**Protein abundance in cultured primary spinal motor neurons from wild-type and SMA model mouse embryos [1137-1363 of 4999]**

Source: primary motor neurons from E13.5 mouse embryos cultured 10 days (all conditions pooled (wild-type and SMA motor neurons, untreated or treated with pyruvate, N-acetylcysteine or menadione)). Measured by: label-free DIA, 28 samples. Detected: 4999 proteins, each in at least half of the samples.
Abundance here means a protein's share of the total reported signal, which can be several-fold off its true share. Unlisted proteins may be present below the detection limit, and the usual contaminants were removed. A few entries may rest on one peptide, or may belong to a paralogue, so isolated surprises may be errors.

gene_name	protein_name	abundance (%)	found_in
Ncald	Neurocalcin-delta	0.014	28/28
Rab12	Ras-related protein Rab-12	0.014	28/28
Psph	Phosphoserine phosphatase	0.014	28/28
Timm50	Mitochondrial import inner membrane translocase subunit TIM50	0.014	28/28
Cadm4	Cell adhesion molecule 4	0.014	28/28
Tmx4	Thioredoxin-related transmembrane protein 4	0.014	28/28
RTRAF	RNA transcription, translation and transport factor protein	0.014	28/28
Ipo7	Importin-7	0.014	28/28
Srgap2	SLIT-ROBO Rho GTPase-activating protein 2	0.014	28/28
Atp8a1	Phospholipid-transporting ATPase IA	0.014	28/28
Prps2	Ribose-phosphate pyrophosphokinase 2	0.014	28/28
Ephb2	Ephrin type-B receptor 2	0.014	28/28
Ndufa2	NADH dehydrogenase [ubiquinone] 1 alpha subcomplex subunit 2	0.014	28/28
Npc2	NPC intracellular cholesterol transporter 2	0.014	28/28
Ctnna1	Catenin alpha-1	0.014	28/28
Cops3	COP9 signalosome complex subunit 3	0.014	28/28
Kif1a	Kinesin-like protein KIF1A	0.014	28/28
Grhpr	Glyoxylate reductase/hydroxypyruvate reductase	0.014	28/28
Aldh7a1	Alpha-aminoadipic semialdehyde dehydrogenase	0.014	28/28
Cd9	CD9 antigen	0.014	28/28
Akap7	A-kinase anchor protein 7 isoform alpha	0.014	28/28
M6pr	Cation-dependent mannose-6-phosphate receptor	0.014	28/28
Znf207	BUB3-interacting and GLEBS motif-containing protein ZNF207	0.014	28/28
Slc8a1	Sodium/calcium exchanger 1	0.014	28/28
Scp2	Sterol carrier protein 2	0.014	28/28
Emd	Emerin	0.014	28/28
Mapk8	Mitogen-activated protein kinase 8	0.014	28/28
Myl9	Myosin regulatory light polypeptide 9	0.014	28/28
Slc6a5	Sodium- and chloride-dependent glycine transporter 2	0.014	28/28
Tmem35a	Novel acetylcholine receptor chaperone	0.014	28/28
Ndufs4	NADH dehydrogenase [ubiquinone] iron-sulfur protein 4, mitochondrial	0.014	28/28
Gmps	GMP synthase [glutamine-hydrolyzing]	0.014	28/28
Rrbp1	Ribosome-binding protein 1	0.014	28/28
Macf1	Microtubule-actin cross-linking factor 1, isoforms 1/2/3/4	0.014	28/28
Eif3i	Eukaryotic translation initiation factor 3 subunit I	0.014	28/28
Lars1	Leucine--tRNA ligase, cytoplasmic	0.014	28/28
Mien1	Migration and invasion enhancer 1	0.014	28/28
Fis1	Mitochondrial fission 1 protein	0.014	28/28
Rabgef1	Rab5 GDP/GTP exchange factor	0.014	28/28
Dnajc5	DnaJ homolog subfamily C member 5	0.014	28/28
Cadm3	Cell adhesion molecule 3	0.014	28/28
Gcn1	Stalled ribosome sensor GCN1	0.014	28/28
Capns1	Calpain small subunit 1	0.014	28/28
Cd63	CD63 antigen	0.014	28/28
Cops2	COP9 signalosome complex subunit 2	0.014	28/28
Fabp3	Fatty acid-binding protein, heart	0.014	28/28
Sugt1	Protein SGT1 homolog	0.014	28/28
Mthfd1	C-1-tetrahydrofolate synthase, cytoplasmic	0.014	28/28
Ndufa9	NADH dehydrogenase [ubiquinone] 1 alpha subcomplex subunit 9, mitochondrial	0.014	28/28
Mob4	MOB-like protein phocein	0.014	28/28
Aimp1	Aminoacyl tRNA synthase complex-interacting multifunctional protein 1	0.014	28/28
Rheb	GTP-binding protein Rheb	0.014	28/28
Cdh13	Cadherin-13	0.014	28/28
Psmd7	26S proteasome non-ATPase regulatory subunit 7	0.014	28/28
Bax	Apoptosis regulator BAX	0.014	28/28
Adss2	Adenylosuccinate synthetase isozyme 2	0.014	28/28
Gsr	Glutathione reductase, mitochondrial	0.014	28/28
Thop1	Thimet oligopeptidase	0.014	28/28
Nt5dc3	5'-nucleotidase domain-containing protein 3	0.013	28/28
Snx1	Sorting nexin-1	0.013	28/28
Tra2b	Transformer-2 protein homolog beta	0.013	28/28
Sec61b	Protein transport protein Sec61 subunit beta	0.013	28/28
Bpnt1	3'(2'),5'-bisphosphate nucleotidase 1	0.013	28/28
Grm7	Metabotropic glutamate receptor 7	0.013	28/28
Pygl	Glycogen phosphorylase, liver form	0.013	28/28
Gsk3a	Glycogen synthase kinase-3 alpha	0.013	28/28
Csde1	Cold shock domain-containing protein E1	0.013	28/28
Tomm20	Mitochondrial import receptor subunit TOM20 homolog	0.013	28/28
Ppp2r5c	Serine/threonine-protein phosphatase 2A 56 kDa regulatory subunit gamma isoform	0.013	28/28
Prxl2a	Peroxiredoxin-like 2A	0.013	28/28
Aldh9a1	4-trimethylaminobutyraldehyde dehydrogenase	0.013	28/28
Thrap3	Thyroid hormone receptor-associated protein 3	0.013	28/28
Mydgf	Myeloid-derived growth factor	0.013	28/28
Dcakd	Dephospho-CoA kinase domain-containing protein	0.013	28/28
Lnpep	Leucyl-cystinyl aminopeptidase	0.013	28/28
Palld	Palladin	0.013	28/28
Dip2a	Disco-interacting protein 2 homolog A	0.013	28/28
H2-K1	H-2 class I histocompatibility antigen, K-W28 alpha chain	0.013	28/28
Ssb	Lupus La protein homolog	0.013	28/28
Txndc5	Thioredoxin domain-containing protein 5	0.013	28/28
Zc2hc1a	Zinc finger C2HC domain-containing protein 1A	0.013	28/28
Bbs7	BBSome complex member BBS7	0.013	23/28
Ubqln2	Ubiquilin-2	0.013	28/28
Lmnb2	Lamin-B2	0.013	28/28
Gnaz	Guanine nucleotide-binding protein G(z) subunit alpha	0.013	28/28
Pdxp	Chronophin	0.013	28/28
Raly	RNA-binding protein Raly	0.013	28/28
Nmt1	Glycylpeptide N-tetradecanoyltransferase 1	0.013	28/28
Prmt8	Protein arginine N-methyltransferase 8	0.013	28/28
Slx9	Ribosome biogenesis protein SLX9 homolog	0.013	15/28
Ndufs5	NADH dehydrogenase [ubiquinone] iron-sulfur protein 5	0.013	28/28
Ptbp1	Polypyrimidine tract-binding protein 1	0.013	28/28
Dync1i2	Cytoplasmic dynein 1 intermediate chain 2	0.013	28/28
Gpsm1	G-protein-signaling modulator 1	0.013	28/28
Cep170	Centrosomal protein of 170 kDa	0.013	28/28
Chchd3	MICOS complex subunit Mic19	0.013	28/28
Hras	GTPase HRas	0.013	28/28
Nptx2	Neuronal pentraxin-2	0.013	28/28
Grpel1	GrpE protein homolog 1, mitochondrial	0.013	28/28
Cept1	Choline/ethanolaminephosphotransferase 1	0.013	28/28
Serpinb1b	Leukocyte elastase inhibitor B	0.013	28/28
Pin1	Peptidyl-prolyl cis-trans isomerase NIMA-interacting 1	0.013	28/28
Metap2	Methionine aminopeptidase 2	0.013	28/28
Ociad1	OCIA domain-containing protein 1	0.013	28/28
Cmas	N-acylneuraminate cytidylyltransferase	0.013	28/28
Macroh2a1	Core histone macro-H2A.1	0.013	28/28
Znf638	Zinc finger protein 638	0.013	28/28
Nnt	NAD(P) transhydrogenase, mitochondrial	0.013	28/28
Dad1	Dolichyl-diphosphooligosaccharide--protein glycosyltransferase subunit DAD1	0.013	28/28
Spcs1	Signal peptidase complex subunit 1	0.013	28/28
Eci1	Enoyl-CoA delta isomerase 1, mitochondrial	0.013	28/28
Hdlbp	Vigilin	0.013	28/28
Asrgl1	Isoaspartyl peptidase/L-asparaginase	0.013	28/28
Bola2	BolA-like protein 2	0.013	28/28
Mpc2	Mitochondrial pyruvate carrier 2	0.013	28/28
Etfdh	Electron transfer flavoprotein-ubiquinone oxidoreductase, mitochondrial	0.013	28/28
Ndufb9	NADH dehydrogenase [ubiquinone] 1 beta subcomplex subunit 9	0.013	28/28
Eps15l1	Epidermal growth factor receptor substrate 15-like 1	0.013	28/28
Lancl2	LanC-like protein 2	0.013	28/28
Acadvl	Very long-chain specific acyl-CoA dehydrogenase, mitochondrial	0.013	28/28
Sparc	SPARC	0.013	28/28
Rnh1	Ribonuclease inhibitor	0.013	28/28
Usp11	Ubiquitin carboxyl-terminal hydrolase 11	0.013	28/28
Eif3m	Eukaryotic translation initiation factor 3 subunit M	0.013	28/28
Hspa12a	Heat shock 70 kDa protein 12A	0.012	28/28
Prkca	Protein kinase C alpha type	0.012	28/28
Shroom2	Protein Shroom2	0.012	28/28
Farsa	Phenylalanine--tRNA ligase alpha subunit	0.012	28/28
Tppp3	Tubulin polymerization-promoting protein family member 3	0.012	28/28
Gria2	Glutamate receptor 2	0.012	28/28
Arhgef7	Rho guanine nucleotide exchange factor 7	0.012	28/28
Clptm1	Putative lipid scramblase CLPTM1	0.012	28/28
Nudt21	Cleavage and polyadenylation specificity factor subunit 5	0.012	28/28
Eif3g	Eukaryotic translation initiation factor 3 subunit G	0.012	28/28
Eif4g2	Eukaryotic translation initiation factor 4 gamma 2	0.012	28/28
Ubqln1	Ubiquilin-1	0.012	28/28
Dctn3	Dynactin subunit 3	0.012	28/28
Psmg2	Proteasome assembly chaperone 2	0.012	28/28
Ube2v1	Ubiquitin-conjugating enzyme E2 variant 1	0.012	28/28
Ndufa12	NADH dehydrogenase [ubiquinone] 1 alpha subcomplex subunit 12	0.012	28/28
Sv2c	Synaptic vesicle glycoprotein 2C	0.012	28/28
Lamtor1	Ragulator complex protein LAMTOR1	0.012	28/28
Sf3a1	Splicing factor 3A subunit 1	0.012	28/28
Apoo	MICOS complex subunit Mic26	0.012	28/28
Cops6	COP9 signalosome complex subunit 6	0.012	28/28
Cops8	COP9 signalosome complex subunit 8	0.012	28/28
Sfxn5	Sideroflexin-5	0.012	28/28
Bclaf1	Bcl-2-associated transcription factor 1	0.012	28/28
Ndufs7	NADH dehydrogenase [ubiquinone] iron-sulfur protein 7, mitochondrial	0.012	28/28
Ndufs3	NADH dehydrogenase [ubiquinone] iron-sulfur protein 3, mitochondrial	0.012	28/28
Lzic	Protein LZIC	0.012	28/28
Sec61a2	Protein transport protein Sec61 subunit alpha isoform 2	0.012	28/28
Ptpa	Serine/threonine-protein phosphatase 2A activator	0.012	28/28
Mars1	Methionine--tRNA ligase, cytoplasmic	0.012	28/28
Dync1li2	Cytoplasmic dynein 1 light intermediate chain 2	0.012	28/28
Rbp1	Retinol-binding protein 1	0.012	28/28
Rbfox1	RNA binding protein fox-1 homolog 1	0.012	28/28
Arf5	ADP-ribosylation factor 5	0.012	28/28
Atxn2	Ataxin-2	0.012	28/28
Shmt2	Serine hydroxymethyltransferase, mitochondrial	0.012	28/28
Acaa2	3-ketoacyl-CoA thiolase, mitochondrial	0.012	28/28
Tmem33	Transmembrane protein 33	0.012	28/28
Emc6	ER membrane protein complex subunit 6	0.012	26/28
Gad2	Glutamate decarboxylase 2	0.012	28/28
Atp6v1g2	V-type proton ATPase subunit G 2	0.012	28/28
Dhrs1	Dehydrogenase/reductase SDR family member 1	0.012	28/28
Lamp5	Lysosome-associated membrane glycoprotein 5	0.012	28/28
Cdc37	Hsp90 co-chaperone Cdc37	0.012	28/28
Epdr1	Mammalian ependymin-related protein 1	0.012	28/28
Lman2	Vesicular integral-membrane protein VIP36	0.012	28/28
Gabarapl2	Gamma-aminobutyric acid receptor-associated protein-like 2	0.012	28/28
Gspt1	Eukaryotic peptide chain release factor GTP-binding subunit ERF3A	0.012	28/28
Dhx15	ATP-dependent RNA helicase DHX15	0.012	28/28
Uri1	Unconventional prefoldin RPB5 interactor	0.012	25/28
Eif5	Eukaryotic translation initiation factor 5	0.012	28/28
Cnn1	Calponin-1	0.012	28/28
Kctd12	BTB/POZ domain-containing protein KCTD12	0.012	28/28
Pura	Transcriptional activator protein Pur-alpha	0.012	28/28
G6pdx	Glucose-6-phosphate 1-dehydrogenase X	0.012	28/28
Rab22a	Ras-related protein Rab-22A	0.012	28/28
Gm2a	Ganglioside GM2 activator	0.012	28/28
Tceal5	Transcription elongation factor A protein-like 5	0.012	28/28
Gpd2	Glycerol-3-phosphate dehydrogenase, mitochondrial	0.012	28/28
Xpnpep1	Xaa-Pro aminopeptidase 1	0.012	28/28
Hnrnpf	Heterogeneous nuclear ribonucleoprotein F	0.012	28/28
Ctnnd1	Catenin delta-1	0.012	28/28
Ftl1	Ferritin light chain 1	0.012	28/28
Ppp2r5e	Serine/threonine-protein phosphatase 2A 56 kDa regulatory subunit epsilon isoform	0.012	28/28
Ncstn	Nicastrin	0.012	28/28
Snx27	Sorting nexin-27	0.012	28/28
Top1	DNA topoisomerase 1	0.012	28/28
Snrnp70	U1 small nuclear ribonucleoprotein 70 kDa	0.012	28/28
Ssr4	Translocon-associated protein subunit delta	0.012	28/28
Rps15	Small ribosomal subunit protein uS19	0.012	28/28
Opa1	Dynamin-like GTPase OPA1, mitochondrial	0.012	28/28
Ckap5	Cytoskeleton-associated protein 5	0.012	28/28
Dmxl2	DmX-like protein 2	0.012	28/28
Sdc3	Syndecan-3	0.012	28/28
Pdhx	Pyruvate dehydrogenase protein X component, mitochondrial	0.012	28/28
Stk39	STE20/SPS1-related proline-alanine-rich protein kinase	0.012	28/28
Sec22b	Vesicle-trafficking protein SEC22b	0.012	28/28
Lamtor5	Ragulator complex protein LAMTOR5	0.012	28/28
Ndufa5	NADH dehydrogenase [ubiquinone] 1 alpha subcomplex subunit 5	0.012	28/28
Nrcam	Neuronal cell adhesion molecule	0.012	28/28
Pycr2	Pyrroline-5-carboxylate reductase 2	0.012	28/28
Dhcr7	7-dehydrocholesterol reductase	0.012	28/28
Rnf14	E3 ubiquitin-protein ligase RNF14	0.012	28/28
Asah1	Acid ceramidase	0.012	28/28
Ppp5c	Serine/threonine-protein phosphatase 5	0.012	28/28
Atxn2l	Ataxin-2-like protein	0.012	28/28
Upf1	Regulator of nonsense transcripts 1	0.012	28/28
Vps45	Vacuolar protein sorting-associated protein 45	0.012	28/28
Mcts1	Malignant T-cell-amplified sequence 1	0.012	28/28
Pals2	Protein PALS2	0.012	28/28
Znf428	Zinc finger protein 428	0.012	28/28
Hm13	Signal peptide peptidase	0.012	28/28
Plgrkt	Plasminogen receptor (KT)	0.012	28/28
Ufd1	Ubiquitin recognition factor in ER-associated degradation protein 1	0.012	28/28
Prmt5	Protein arginine N-methyltransferase 5	0.012	28/28
Pfkp	ATP-dependent 6-phosphofructokinase, platelet type	0.012	28/28
Txndc12	Thioredoxin domain-containing protein 12	0.012	28/28
Paip1	Polyadenylate-binding protein-interacting protein 1	0.011	28/28
Aldh4a1	Delta-1-pyrroline-5-carboxylate dehydrogenase, mitochondrial	0.011	28/28
Srrm2	Serine/arginine repetitive matrix protein 2	0.011	28/28
Cul3	Cullin-3	0.011	28/28
Cdh2	Cadherin-2	0.011	28/28
Dctn4	Dynactin subunit 4	0.011	28/28